# TauD/TfdA-like domain-containing protein (LOC100797326) in Glycine max

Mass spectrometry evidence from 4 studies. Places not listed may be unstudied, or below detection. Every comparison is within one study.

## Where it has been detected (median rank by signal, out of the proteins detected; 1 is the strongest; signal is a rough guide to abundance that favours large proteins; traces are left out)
alternative protein food	#1200 of 4300 (1 study)
leaf	#1900 of 7200 (1 study)
seed	#2000 of 3500 (1 study)
root	#3500 of 5500 (1 study)